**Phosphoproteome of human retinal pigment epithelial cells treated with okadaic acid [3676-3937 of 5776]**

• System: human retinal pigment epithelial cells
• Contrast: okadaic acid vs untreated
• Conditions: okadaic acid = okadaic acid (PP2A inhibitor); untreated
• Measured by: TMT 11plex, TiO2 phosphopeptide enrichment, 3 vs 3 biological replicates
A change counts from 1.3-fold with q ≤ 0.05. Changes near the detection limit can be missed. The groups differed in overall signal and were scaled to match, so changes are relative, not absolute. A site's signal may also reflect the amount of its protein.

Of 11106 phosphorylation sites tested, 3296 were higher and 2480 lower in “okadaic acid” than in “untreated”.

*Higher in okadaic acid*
• SRRT S21 Serrate RNA effector molecule homolog [Q9BXP5] [1.9x]
• NUMA1 S271 Nuclear mitotic apparatus protein 1 [Q14980] [1.9x]
• PLEKHG3 S962 Pleckstrin homology domain-containing family G member 3 [A1L390] [1.9x]
• CCDC82 S219 Coiled-coil domain-containing protein 82 [Q8N4S0] [1.9x]
• PRRC2C T2682 Protein PRRC2C [Q9Y520] [1.9x]
• MTCL1 S1385 Microtubule cross-linking factor 1 [Q9Y4B5] [1.9x]
• AHNAK S5739 Neuroblast differentiation-associated protein AHNAK [Q09666] [1.9x]
• PAK4 S97 and/or S99 Serine/threonine-protein kinase PAK 4 [O96013] [1.9x]
• PPP1R12A S507 Protein phosphatase 1 regulatory subunit 12A [O14974] [1.9x]
• DLGAP5 S332 Disks large-associated protein 5 [Q15398] [1.9x]
• KIAA1671 S508 Uncharacterized protein KIAA1671 [Q9BY89] [1.9x]
• PCM1 S991 Pericentriolar material 1 protein [Q15154] [1.9x]
• GOLGA3 S983 Golgin subfamily A member 3 [Q08378] [1.9x]
• EIF4G1 S1194 Eukaryotic translation initiation factor 4 gamma 1 [Q04637] [1.9x]
• PRRC2A S166 Protein PRRC2A [P48634] [1.9x]
• PKP2 S878 Plakophilin-2 [Q99959] [1.9x]
• TNKS1BP1 S221 182 kDa tankyrase-1-binding protein [Q9C0C2] [1.9x]
• ZC3H11A/ZC3H11B S758 Zinc finger CCCH domain-containing protein 11A [O75152] [1.9x]
• RIC1 S995 Guanine nucleotide exchange factor subunit RIC1 [Q4ADV7] [1.9x]
• SSH1 S441 Protein phosphatase Slingshot homolog 1 [Q8WYL5] [1.9x]
• KTI12 S184 Protein KTI12 homolog [Q96EK9] [1.9x]
• NUP107 S11 Nuclear pore complex protein Nup107 [P57740] [1.9x]
• PARD3/PARD3B S924 Partitioning defective 3 homolog [Q8TEW0] [1.9x]
• CEP170/PLIN5 S1162 Centrosomal protein of 170 kDa [Q5SW79] [1.9x]
• PLEC T152 Plectin [Q15149] [1.9x]
• CCDC88A S1807 Girdin [Q3V6T2] [1.9x]
• MEPCE S390 7SK snRNA methylphosphate capping enzyme [Q7L2J0] [1.9x]
• DPYSL2 S507 Dihydropyrimidinase-related protein 2 [Q16555] [1.9x]
• PNKP S114 Bifunctional polynucleotide phosphatase/kinase [Q96T60] [1.9x]
• ARAF T253 Serine/threonine-protein kinase A-Raf [P10398] [1.9x]
• MKI67 T2426 Proliferation marker protein Ki-67 [P46013] [1.9x]
• PARN S557 Poly(A)-specific ribonuclease PARN [O95453] [1.9x]
• PAWR T267 PRKC apoptosis WT1 regulator protein [Q96IZ0] [1.9x]
• BABAM1 S44 BRISC and BRCA1-A complex member 1 [Q9NWV8] [1.9x]
• CEP170 S1167 Centrosomal protein of 170 kDa [Q5SW79] [1.9x]
• MTCL1 S1679 Microtubule cross-linking factor 1 [Q9Y4B5] [1.9x]
• CEP170 S472 Centrosomal protein of 170 kDa [Q5SW79] [1.9x]
• CETN2 S14 Centrin-2 [P41208] [1.9x]
• RAB11FIP5 S547 Rab11 family-interacting protein 5 [Q9BXF6] [1.9x]
• PATL1 T194 Protein PAT1 homolog 1 [Q86TB9] [1.9x]
• CEP170 S122 Centrosomal protein of 170 kDa [Q5SW79] [1.9x]
• DCBLD2 S727 Discoidin, CUB and LCCL domain-containing protein 2 [Q96PD2] [1.9x]
• TRIM56 T418 E3 ubiquitin-protein ligase TRIM56 [Q9BRZ2] [1.9x]
• GBF1 S1345 Golgi-specific brefeldin A-resistance guanine nucleotide exchange factor 1 [Q92538] [1.9x]
• ARHGDIA S34 Rho GDP-dissociation inhibitor 1 [P52565] [1.8x]
• TACC2 S2512 Transforming acidic coiled-coil-containing protein 2 [O95359] [1.8x]
• FASN T2204 Fatty acid synthase [P49327] [1.8x]
• CEP170 S862 Centrosomal protein of 170 kDa [Q5SW79] [1.8x]
• ADD3 S42 Gamma-adducin [Q9UEY8] [1.8x]
• SEPTIN9 S22 Septin-9 [Q9UHD8] [1.8x]
• OSBPL10 S30 Oxysterol-binding protein-related protein 10 [Q9BXB5] [1.8x]
• MAP4 S330 Microtubule-associated protein 4 [P27816] [1.8x]
• CRYBG3 S340 Very large A-kinase anchor protein [Q68DQ2] [1.8x]
• EPB41L1 S648 Band 4.1-like protein 1 [Q9H4G0] [1.8x]
• SLMAP S148 Sarcolemmal membrane-associated protein [Q14BN4] [1.8x]
• GBF1 S1305 Golgi-specific brefeldin A-resistance guanine nucleotide exchange factor 1 [Q92538] [1.8x]
• MTMR1 S647 Phosphatidylinositol-3-phosphate phosphatase MTMR1 [Q13613] [1.8x]
• RFC1 S396 Replication factor C subunit 1 [P35251] [1.8x]
• ARPP19 S104 cAMP-regulated phosphoprotein 19 [P56211] [1.8x]
• AKAP13 S2709 A-kinase anchor protein 13 [Q12802] [1.8x]
• NAA30 S134 N-alpha-acetyltransferase 30 [Q147X3] [1.8x]
• HUWE1 T1722 E3 ubiquitin-protein ligase HUWE1 [Q7Z6Z7] [1.8x]
• BCLAF1 S198 Bcl-2-associated transcription factor 1 [Q9NYF8] [1.8x]
• SVIL T240 Supervillin [O95425] [1.8x]
• PIK3R4 S865 Phosphoinositide 3-kinase regulatory subunit 4 [Q99570] [1.8x]
• JPT1 S61 Jupiter microtubule associated homolog 1 [Q9UK76] [1.8x]
• AKAP12 S1256 A-kinase anchor protein 12 [Q02952] [1.8x]
• SVIL S1120 Supervillin [O95425] [1.8x]
• SMG9 S53 Nonsense-mediated mRNA decay factor SMG9 [Q9H0W8] [1.8x]
• LARP1 S1056 La-related protein 1 [Q6PKG0] [1.8x]
• LARP4 S673 La-related protein 4 [Q71RC2] [1.8x]
• SLAIN2 S391 SLAIN motif-containing protein 2 [Q9P270] [1.8x]
• AHNAK2 S337 Protein AHNAK2 [Q8IVF2] [1.8x]
• MAPK1 Y187 Mitogen-activated protein kinase 1 [P28482] [1.8x]
• CDCA3 S222 Cell division cycle-associated protein 3 [Q99618] [1.8x]
• TP53BP2 S556 Apoptosis-stimulating of p53 protein 2 [Q13625] [1.8x]
• AKAP9 S2685 A-kinase anchor protein 9 [Q99996] [1.8x]
• ANLN S792 Anillin [Q9NQW6] [1.8x]
• RPS6KA4 S678 Ribosomal protein S6 kinase alpha-4 [O75676] [1.8x]
• USP6NL S460 USP6 N-terminal-like protein [Q92738] [1.8x]
• LRRC41 S281 Leucine-rich repeat-containing protein 41 [Q15345] [1.8x]
• CEP170 S1059 Centrosomal protein of 170 kDa [Q5SW79] [1.8x]
• MAP1S S655 Microtubule-associated protein 1S [Q66K74] [1.8x]
• DDX17 T55 Probable ATP-dependent RNA helicase DDX17 [Q92841] [1.8x]
• MYCBP2 S2985 E3 ubiquitin-protein ligase MYCBP2 [O75592] [1.8x]
• ATXN2L S558 Ataxin-2-like protein [Q8WWM7] [1.8x]
• HAUS6 S906 HAUS augmin-like complex subunit 6 [Q7Z4H7] [1.8x]
• SEC16A S1964 Protein transport protein Sec16A [O15027] [1.8x]
• MCM7 S678 DNA replication licensing factor MCM7 [P33993] [1.8x]
• MAP4 S825 Microtubule-associated protein 4 [P27816] [1.8x]
• MKI67 S1098 Proliferation marker protein Ki-67 [P46013] [1.8x]
• STIM2 S609 Stromal interaction molecule 2 [Q9P246] [1.8x]
• PPP1R13L S110 RelA-associated inhibitor [Q8WUF5] [1.8x]
• CENPF S1654 Centromere protein F [P49454] [1.8x]
• RAB11FIP5 S296 Rab11 family-interacting protein 5 [Q9BXF6] [1.8x]
• GIGYF2 S201 GRB10-interacting GYF protein 2 [Q6Y7W6] [1.8x]
• STRAP S335 and/or S338 Serine-threonine kinase receptor-associated protein [Q9Y3F4] [1.8x]
• KCTD12 T196 BTB/POZ domain-containing protein KCTD12 [Q96CX2] [1.8x]
• COBLL1 S256 Cordon-bleu protein-like 1 [Q53SF7] [1.8x]
• ANXA1 T24 Annexin A1 [P04083] [1.8x]
• MTMR6 S561 Phosphatidylinositol-3,5-bisphosphate 3-phosphatase MTMR6 [Q9Y217] [1.8x]
• NUMA1 S1834 Nuclear mitotic apparatus protein 1 [Q14980] [1.8x]
• MOV10 S992 Helicase MOV-10 [Q9HCE1] [1.8x]
• RBL1 T385 Retinoblastoma-like protein 1 [P28749] [1.8x]
• MAP4 S440 Microtubule-associated protein 4 [P27816] [1.8x]
• ZC3H18 T796 Zinc finger CCCH domain-containing protein 18 [Q86VM9] [1.8x]
• UBXN7 S288 UBX domain-containing protein 7 [O94888] [1.8x]
• NUP153 S330 Nuclear pore complex protein Nup153 [P49790] [1.8x]
• AHNAK S559 Neuroblast differentiation-associated protein AHNAK [Q09666] [1.8x]
• NAV1 S194 Neuron navigator 1 [Q8NEY1] [1.8x]
• SNTB1 S87 Beta-1-syntrophin [Q13884] [1.8x]
• PPP1R18 S195 Phostensin [Q6NYC8] [1.8x]
• CNN3/CNN2 S9 Calponin-3 [Q15417] [1.8x]
• DDX19A/DDX19B S85 ATP-dependent RNA helicase DDX19A [Q9NUU7] [1.8x]
• STIM1 S575 Stromal interaction molecule 1 [Q13586] [1.8x]
• EIF4B S425 Eukaryotic translation initiation factor 4B [P23588] [1.8x]
• TSC1 S487 Hamartin [Q92574] [1.8x]
• NUCKS1 S30 Nuclear ubiquitous casein and cyclin-dependent kinase substrate 1 [Q9H1E3] [1.8x]
• GIGYF2 T25 GRB10-interacting GYF protein 2 [Q6Y7W6] [1.8x]
• TRIR T138 Telomerase RNA component interacting RNase [Q9BQ61] [1.8x]
• PDIA6 S148 Protein disulfide-isomerase A6 [Q15084] [1.8x]
• PHKA2 S729 Phosphorylase b kinase regulatory subunit alpha, liver isoform [P46019] [1.8x]
• PCBP2 S189 Poly(rC)-binding protein 2 [Q15366] [1.8x]
• SACS S2511 Sacsin [Q9NZJ4] [1.8x]
• JPT1 T54 Jupiter microtubule associated homolog 1 [Q9UK76] [1.8x]
• LMO7 S1516 LIM domain only protein 7 [Q8WWI1] [1.8x]
• CUL4A S10 Cullin-4A [Q13619] [1.8x]
• ARHGAP12 S617 Rho GTPase-activating protein 12 [Q8IWW6] [1.8x]
• TNS3 S1149 Tensin-3 [Q68CZ2] [1.8x]
• PJA2 S196 E3 ubiquitin-protein ligase Praja-2 [O43164] [1.8x]
• SQSTM1 S207 Sequestosome-1 [Q13501] [1.8x]

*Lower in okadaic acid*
• PRKAB1 S24 5'-AMP-activated protein kinase subunit beta-1 [Q9Y478] [1.4x]
• MAP1S T638 Microtubule-associated protein 1S [Q66K74] [1.4x]
• AHDC1 S1064 Transcription factor Gibbin [Q5TGY3] [1.4x]
• MICAL3 S1649 [F-actin]-monooxygenase MICAL3 [Q7RTP6] [1.4x]
• AAAS S495 Aladin [Q9NRG9] [1.4x]
• OBI1 S719 ORC ubiquitin ligase 1 [Q5W0B1] [1.4x]
• TBC1D1 S237 TBC1 domain family member 1 [Q86TI0] [1.4x]
• SRRM2 S838 Serine/arginine repetitive matrix protein 2 [Q9UQ35] [1.4x]
• RIC8A T443 Chaperone Ric-8A [Q9NPQ8] [1.4x]
• NRBP2 S22 Nuclear receptor-binding protein 2 [Q9NSY0] [1.4x]
• RAPH1 S5 and/or S17 Ras-associated and pleckstrin homology domains-containing protein 1 [Q70E73] [1.4x]
• ZNF687 S253 Zinc finger protein 687 [Q8N1G0] [1.4x]
• HNRNPC S260 Heterogeneous nuclear ribonucleoproteins C1/C2 [P07910] [1.4x]
• NDEL1 S194 Nuclear distribution protein nudE-like 1 [Q9GZM8] [1.4x]
• LIMA1 S374 LIM domain and actin-binding protein 1 [Q9UHB6] [1.4x]
• ZMYND8 S652 MYND-type zinc finger-containing chromatin reader ZMYND8 [Q9ULU4] [1.4x]
• COPS3 S423 COP9 signalosome complex subunit 3 [Q9UNS2] [1.4x]
• MARCKSL1 S22 MARCKS-related protein [P49006] [1.4x]
• HNRNPUL2 S185 Heterogeneous nuclear ribonucleoprotein U-like protein 2 [Q1KMD3] [1.4x]
• ACSL4 T679 Long-chain-fatty-acid--CoA ligase 4 [O60488] [1.4x]
• BIN1 S298 Myc box-dependent-interacting protein 1 [O00499] [1.4x]
• RANBP2 S1400 E3 SUMO-protein ligase RanBP2 [P49792] [1.4x]
• MFAP1 T267 Microfibrillar-associated protein 1 [P55081] [1.4x]
• LARP4 S597 La-related protein 4 [Q71RC2] [1.4x]
• IWS1 S97 Protein IWS1 homolog [Q96ST2] [1.4x]
• FOXK2 S170 Forkhead box protein K2 [Q01167] [1.4x]
• ZNF638 S1401 Zinc finger protein 638 [Q14966] [1.4x]
• R3HDM1 S381 R3H domain-containing protein 1 [Q15032] [1.4x]
• ZMYM2 T1376 Zinc finger MYM-type protein 2 [Q9UBW7] [1.4x]
• PLEKHF1 S227 Pleckstrin homology domain-containing family F member 1 [Q96S99] [1.4x]
• PRCC S157 Proline-rich protein PRCC [Q92733] [1.4x]
• ZNF367 S310 Zinc finger protein 367 [Q7RTV3] [1.4x]
• CLUAP1 S409 Clusterin-associated protein 1 [Q96AJ1] [1.4x]
• GOLGA5 S116 Golgin subfamily A member 5 [Q8TBA6] [1.4x]
• TOE1 S11 Target of EGR1 protein 1 [Q96GM8] [1.4x]
• PRPF3 S619 U4/U6 small nuclear ribonucleoprotein Prp3 [O43395] [1.4x]
• WASHC2A/WASHC2C S333 WASH complex subunit 2A [Q641Q2] [1.4x]
• RANBP2 S781 E3 SUMO-protein ligase RanBP2 [P49792] [1.4x]
• RNF6 S191 E3 ubiquitin-protein ligase RNF6 [Q9Y252] [1.4x]
• IWS1 S95 Protein IWS1 homolog [Q96ST2] [1.4x]
• CDK12 S357 Cyclin-dependent kinase 12 [Q9NYV4] [1.4x]
• SRRM1 S560 Serine/arginine repetitive matrix protein 1 [Q8IYB3] [1.4x]
• SRRM1 S465 Serine/arginine repetitive matrix protein 1 [Q8IYB3] [1.4x]
• IWS1 S93 Protein IWS1 homolog [Q96ST2] [1.4x]
• KHSRP S181 Far upstream element-binding protein 2 [Q92945] [1.4x]
• SRRM2 S1984 Serine/arginine repetitive matrix protein 2 [Q9UQ35] [1.4x]
• NOC2L S673 Nucleolar complex protein 2 homolog [Q9Y3T9] [1.4x]
• AFAP1 S661 and/or T663 and/or S664 Actin filament-associated protein 1 [Q8N556] [1.4x]
• VDAC1 S104 Non-selective voltage-gated ion channel VDAC1 [P21796] [1.4x]
• RRBP1 S615 Ribosome-binding protein 1 [Q9P2E9] [1.4x]
• FBXO28 S344 F-box only protein 28 [Q9NVF7] [1.4x]
• TPD52 S176 Tumor protein D52 [P55327] [1.4x]
• TMEM87A S540 Transmembrane protein 87A [Q8NBN3] [1.4x]
• KIF21A S1212 Kinesin-like protein KIF21A [Q7Z4S6] [1.4x]
• TJP2 S979 Tight junction protein 2 [Q9UDY2] [1.4x]
• SLC20A2 S256 and/or S259 Sodium-dependent phosphate transporter 2 [Q08357] [1.4x]
• BCL7C S114 B-cell CLL/lymphoma 7 protein family member C [Q8WUZ0] [1.4x]
• NOL8 T888 and/or S890 Nucleolar protein 8 [Q76FK4] [1.4x]
• STRIP2 S318 Striatin-interacting protein 2 [Q9ULQ0] [1.4x]
• TPX2 S185 Targeting protein for Xklp2 [Q9ULW0] [1.4x]
• PRPF38B S473 Pre-mRNA-splicing factor 38B [Q5VTL8] [1.4x]
• MCM4 T19 DNA replication licensing factor MCM4 [P33991] [1.4x]
• EGFR S1057 Epidermal growth factor receptor [P00533] [1.4x]
• PTS S19 6-pyruvoyl tetrahydrobiopterin synthase [Q03393] [1.4x]
• SRRM1 S562 Serine/arginine repetitive matrix protein 1 [Q8IYB3] [1.4x]
• ERMP1 S53 Endoplasmic reticulum metallopeptidase 1 [Q7Z2K6] [1.4x]
• ING4 S150 Inhibitor of growth protein 4 [Q9UNL4] [1.4x]
• NCOA3 S728 Nuclear receptor coactivator 3 [Q9Y6Q9] [1.4x]
• BCLAF1 S385 Bcl-2-associated transcription factor 1 [Q9NYF8] [1.4x]
• SRRM2 S1502 Serine/arginine repetitive matrix protein 2 [Q9UQ35] [1.4x]
• WRNIP1 S153 ATPase WRNIP1 [Q96S55] [1.4x]
• NUCKS1 T202 Nuclear ubiquitous casein and cyclin-dependent kinase substrate 1 [Q9H1E3] [1.4x]
• NOC2L S672 Nucleolar complex protein 2 homolog [Q9Y3T9] [1.4x]
• SPTBN1 S2161 Spectrin beta chain, non-erythrocytic 1 [Q01082] [1.4x]
• SRRM2 S857 Serine/arginine repetitive matrix protein 2 [Q9UQ35] [1.4x]
• SRRM2 S1083 Serine/arginine repetitive matrix protein 2 [Q9UQ35] [1.4x]
• VCL S272 Vinculin [P18206] [1.4x]
• PTPN14 S594 Tyrosine-protein phosphatase non-receptor type 14 [Q15678] [1.4x]
• MYO18A S2043 Unconventional myosin-XVIIIa [Q92614] [1.4x]
• WDHD1 S868 WD repeat and HMG-box DNA-binding protein 1 [O75717] [1.4x]
• SRRM2 T1453 Serine/arginine repetitive matrix protein 2 [Q9UQ35] [1.4x]
• IWS1 S438 Protein IWS1 homolog [Q96ST2] [1.4x]
• SRRM2 S333 Serine/arginine repetitive matrix protein 2 [Q9UQ35] [1.4x]
• MCM6 S762 DNA replication licensing factor MCM6 [Q14566] [1.4x]
• WDR4 S391 tRNA (guanine-N(7)-)-methyltransferase non-catalytic subunit WDR4 [P57081] [1.4x]
• IWS1 S252 Protein IWS1 homolog [Q96ST2] [1.4x]
• SRRT T544 Serrate RNA effector molecule homolog [Q9BXP5] [1.4x]
• SCAF1 S965 Splicing factor, arginine/serine-rich 19 [Q9H7N4] [1.4x]
• KMT2A S2151 Histone-lysine N-methyltransferase 2A [Q03164] [1.4x]
• SRRM2 S914 Serine/arginine repetitive matrix protein 2 [Q9UQ35] [1.4x]
• CCNK S324 Cyclin-K [O75909] [1.4x]
• HSPA8 S254 Heat shock cognate 71 kDa protein [P11142] [1.4x]
• HMGN3 S93 High mobility group nucleosome-binding domain-containing protein 3 [Q15651] [1.4x]
• REV3L S1983 DNA polymerase zeta catalytic subunit [O60673] [1.4x]
• SRRM1 S530 Serine/arginine repetitive matrix protein 1 [Q8IYB3] [1.4x]
• IWS1 S511 and/or S513 Protein IWS1 homolog [Q96ST2] [1.4x]
• NCL S563 Nucleolin [P19338] [1.4x]
• SNIP1 S74 Smad nuclear-interacting protein 1 [Q8TAD8] [1.4x]
• TRIM22 S87 E3 ubiquitin-protein ligase TRIM22 [Q8IYM9] [1.4x]
• KIF15 S568 Kinesin-like protein KIF15 [Q9NS87] [1.4x]
• CIR1 S202 Corepressor interacting with RBPJ 1 [Q86X95] [1.4x]
• CHAMP1 S452 Chromosome alignment-maintaining phosphoprotein 1 [Q96JM3] [1.4x]
• RAPGEF6 S1093 Rap guanine nucleotide exchange factor 6 [Q8TEU7] [1.4x]
• RMI2 S20 RecQ-mediated genome instability protein 2 [Q96E14] [1.4x]
• SPAG9 T365 C-Jun-amino-terminal kinase-interacting protein 4 [O60271] [1.4x]
• NEDD1 S516 Protein NEDD1 [Q8NHV4] [1.4x]
• KHSRP S480 Far upstream element-binding protein 2 [Q92945] [1.4x]
• MARCKSL1 S135 MARCKS-related protein [P49006] [1.4x]
• RRP8 S104 and/or S106 Ribosomal RNA-processing protein 8 [O43159] [1.4x]
• CKAP4 S534 and/or S535 Cytoskeleton-associated protein 4 [Q07065] [1.4x]
• SRRM1 S740 Serine/arginine repetitive matrix protein 1 [Q8IYB3] [1.4x]
• TOE1 S5 Target of EGR1 protein 1 [Q96GM8] [1.4x]
• DLG5 T1011 Disks large homolog 5 [Q8TDM6] [1.4x]
• USP7 S18 Ubiquitin carboxyl-terminal hydrolase 7 [Q93009] [1.4x]
• PRR14 S93 Proline-rich protein 14 [Q9BWN1] [1.4x]
• MSH6 S830 DNA mismatch repair protein Msh6 [P52701] [1.4x]
• ZNRF2 S82 E3 ubiquitin-protein ligase ZNRF2 [Q8NHG8] [1.4x]
• NPM1 S125 Nucleophosmin [P06748] [1.4x]
• MON1A S153 Vacuolar fusion protein MON1 homolog A [Q86VX9] [1.4x]
• EIF2B5 S717 Translation initiation factor eIF2B subunit epsilon [Q13144] [1.4x]
• CNOT3 S299 CCR4-NOT transcription complex subunit 3 [O75175] [1.4x]
• NOP2 S181 and/or T185 28S rRNA (cytosine(4447)-C(5))-methyltransferase [P46087] [1.4x]
• ACSL6 T289 and/or S298 Long-chain-fatty-acid--CoA ligase 6 [Q9UKU0] [1.4x]
• ARHGAP35 S1179 Rho GTPase-activating protein 35 [Q9NRY4] [1.4x]
• SRRM2 S1822 Serine/arginine repetitive matrix protein 2 [Q9UQ35] [1.4x]
• TCOF1 S1376 Treacle protein [Q13428] [1.4x]
• PARD3 S144 Partitioning defective 3 homolog [Q8TEW0] [1.4x]
• RRP1B S350 Ribosomal RNA processing protein 1 homolog B [Q14684] [1.4x]
• MFSD6 S733 Major facilitator superfamily domain-containing protein 6 [Q6ZSS7] [1.4x]
• CAMSAP2 S464 Calmodulin-regulated spectrin-associated protein 2 [Q08AD1] [1.4x]
• DAP S51 Death-associated protein 1 [P51397] [1.4x]